Bile acids in human upper small intestine luminal contents sampled by ingestible capsule

Healthy adult volunteers swallowed ingestible sampling capsules after meals. This capsule type has an enteric coating that dissolves at pH 5.5, so it opens soon after leaving the stomach and draws in luminal fluid from the upper small intestine. Capsules were recovered from stool, and a targeted assay quantified bile acids in the fluid. The liver makes the primary bile acids cholic and chenodeoxycholic acid, conjugates them to glycine or taurine and secretes them into the duodenum; gut bacteria deconjugate them and convert them to secondary bile acids such as deoxycholic and lithocholic acid.

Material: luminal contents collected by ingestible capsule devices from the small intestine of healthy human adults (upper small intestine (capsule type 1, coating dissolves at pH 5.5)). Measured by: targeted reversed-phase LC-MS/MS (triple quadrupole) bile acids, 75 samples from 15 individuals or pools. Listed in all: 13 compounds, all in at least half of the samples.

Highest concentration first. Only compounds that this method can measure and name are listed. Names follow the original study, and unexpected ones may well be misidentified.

1. Cholic acid
2. Taurocholic acid
3. Glycocholic acid
4. Chenodeoxycholic acid
5. Taurochenodeoxycholic acid
6. Glycochenodeoxycholic acid
7. Deoxycholic acid
8. Taurodeoxycholic acid
9. Glycodeoxycholic acid
10. Glycoursodeoxycholic acid
11. Tauroursodeoxycholic acid
12. Taurolithocholic acid
13. Glycolithocholic acid

Cholic and chenodeoxycholic acid and their glycine and taurine conjugates make up most of the profile, as expected for bile shortly after secretion. Unconjugated cholic acid is still the largest single species, and the secondary bile acid deoxycholic acid and its conjugates account for a smaller share.